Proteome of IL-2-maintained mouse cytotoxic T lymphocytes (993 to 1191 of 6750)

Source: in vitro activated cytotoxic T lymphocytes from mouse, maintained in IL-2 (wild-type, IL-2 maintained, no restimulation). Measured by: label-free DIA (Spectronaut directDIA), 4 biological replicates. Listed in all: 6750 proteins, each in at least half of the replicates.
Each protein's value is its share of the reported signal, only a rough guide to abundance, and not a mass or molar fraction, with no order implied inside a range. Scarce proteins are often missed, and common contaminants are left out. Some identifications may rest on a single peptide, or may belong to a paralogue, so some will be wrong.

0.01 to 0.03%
Acaa1a [Q921H8]; Actr1a [P61164]; Akr1a1 [Q9JII6]; Ap1b1 [O35643]; Ap1m1 [P35585]; Arid1a [A2BH40]; Atad3a [Q925I1]; Birc6 [O88738]; Bop1 [P97452]; Bzw2 [Q91VK1]; C1qbp [O35658]; Cdc73 [Q8JZM7]; Celf2 [Q9Z0H4]; Cherp [Q8CGZ0]; Chmp4b [Q9D8B3]; Chrm1 [P12657]; Ckb [Q04447]; Clic4 [Q9QYB1]; Clta [O08585]; Cmpk1 [Q9DBP5]; Coro1b [Q9WUM3].
Coro2a [Q8C0P5]; Cpsf6 [Q6NVF9]; Csnk2a1 [Q60737]; Dazap1 [Q9JII5]; Dctn1 [O08788]; Ddx23 [D3Z0M9]; Def6 [Q8C2K1]; Dis3 [Q9CSH3]; Dlat [Q8BMF4]; Dnajc2 [P54103]; Dnajc7 [Q9QYI3]; Dnajc8 [Q6NZB0]; Dnajc9 [Q91WN1]; Dnm1l [Q8K1M6]; Dpp4 [P28843]; Drg1 [P32233]; Dync1li1 [Q8R1Q8]; Eef1e1 [Q9D1M4]; Ehd1 [Q9WVK4]; Eif1ax [Q8BMJ3]; Eif1b [Q9CXU9].
Eif2a [Q8BJW6]; Eif4e [P63073]; Elac2 [Q80Y81]; Foxk2 [Q3UCQ1]; Ftsj3 [Q9DBE9]; Fxr1 [Q61584]; Gar1 [Q9CY66]; Gatad2a [Q8CHY6]; Gbp7 [Q91Z40]; Gemin5 [Q8BX17]; Gps1 [Q99LD4]; Grhpr [Q91Z53]; Gzmc [P08882]; Hsd17b10 [O08756]; Hspa1l [P16627]; Idi1 [P58044]; Impa1 [O55023]; Impdh1 [P50096]; Jpt1 [P97825]; Kif11 [Q6P9P6]; Lrrc47 [Q505F5].
Lxn [P70202]; Map2k1 [P31938]; Mdn1 [A2ANY6]; Mta3 [Q924K8]; Mtdh [Q80WJ7]; Mvp [Q9EQK5]; Napa [Q9DB05]; Nedd4 [P46935]; Nol6 [Q8R5K4]; Nsdhl [Q9R1J0]; Nt5c [Q9JM14]; Nudt21 [Q9CQF3]; Nup160 [Q9Z0W3]; Nup214 [Q80U93]; Nup62 [Q63850]; Oas3 [Q8VI93]; Orc3 [Q9JK30]; Oxsr1 [Q6P9R2]; P4ha1 [Q60715]; Pes1 [Q9EQ61]; Pfkm [P47857].
Pgls [Q9CQ60]; Pi4ka [E9Q3L2]; Pld3 [O35405]; Por [P37040]; Ppat [Q8CIH9]; Ppm1g [Q61074]; Ppp1r12a [Q9DBR7]; Ppp6r3 [Q922D4]; Prdx4 [O08807]; Psmb10 [O35955]; Psmd4 [O35226]; Pspc1 [Q8R326]; Ptpa [P58389]; Rab14 [Q91V41]; Rabggta [Q9JHK4]; Rad23b [P54728]; Rfc5 [Q9D0F6]; Rhog [P84096]; Ripk3 [Q9QZL0]; Rps27 [Q6ZWU9]; RTRAF [Q9CQE8].
Sacm1l [Q9EP69]; Safb2 [Q80YR5]; Sec11a [Q9R0P6]; Selenbp1 [P17563]; Serpinb6 [Q60854]; Slc25a12 [Q8BH59]; Snrpf [P62307]; Snx3 [O70492]; Sp110 [Q8BVK9]; Spn [P15702]; Srrm1 [Q52KI8]; Srsf5 [O35326]; Stk24 [Q99KH8]; Suclg2 [Q9Z2I8]; Sun2 [Q8BJS4]; Supt6h [Q62383]; Surf4 [Q64310]; Sympk [Q80X82]; Tbc1d1 [Q60949]; Tgtp2/Tgtp1 [Q3T9E4]; Tor1aip1 [Q921T2].
Tsn [Q62348]; U2af1 [Q9D883]; U2surp [Q6NV83]; Uba6 [Q8C7R4]; Ube2m [P61082]; Ubtf [P25976]; Ubxn1 [Q922Y1]; Uqcrc1 [Q9CZ13]; Vapa [Q9WV55]; Vav1 [P27870]; Vrk1 [Q80X41]; Wdr43 [Q6ZQL4]; Xrn2 [Q9DBR1]; Zyx [Q62523].

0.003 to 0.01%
Adk [P55264]; Afg3l2 [Q8JZQ2]; Ampd2 [Q9DBT5]; Arf5 [P84084]; Arhgap1 [Q5FWK3]; Arhgef6 [Q8K4I3]; Arl6ip5 [Q8R5J9]; Atp5mg [Q9CPQ8]; Bag6 [Q9Z1R2]; Bclaf1 [Q8K019]; Cbfb [Q08024]; Cmas [Q99KK2]; Cul2 [Q9D4H8]; Cyb5b [Q9CQX2]; Cyfip2 [Q5SQX6]; Ddt [O35215]; Drg2 [Q9QXB9]; Fth1 [P09528]; Glo1 [Q9CPU0]; Gsr [P47791]; Gtpbp1 [O08582]; Kpna3 [O35344].
Lmna [P48678]; Man2b1 [O09159]; Map2k2 [Q63932]; Mprip [P97434]; Ndufs2 [Q91WD5]; Nmt1 [O70310]; Nudt5 [Q9JKX6]; Pfdn2 [O70591]; Pkn1 [P70268]; Pola1 [P33609]; Ppp6r1 [Q7TSI3]; Prpf31 [Q8CCF0]; Psmd5 [Q8BJY1]; Pygl [Q9ET01]; Rbm25 [B2RY56]; Rfc2 [Q9WUK4]; Rps29 [P62274]; Rrp12 [Q6P5B0]; Rtn3 [Q9ES97]; S100a10 [P08207]; S100a13 [P97352]; Scp2 [P32020].
Sdhb [Q9CQA3]; Sema4d [O09126]; Slc16a3 [P57787]; Slc25a11 [Q9CR62]; Snrnp40 [Q6PE01]; Snw1 [Q9CSN1]; Sting1 [Q3TBT3]; Stk10 [O55098]; Stk39 [Q9Z1W9]; Sumo3 [Q9Z172]; Uso1 [Q9Z1Z0]; Usp9x [P70398]; Utp20 [Q5XG71]; Wdr77 [Q99J09]; Xpo5 [Q924C1].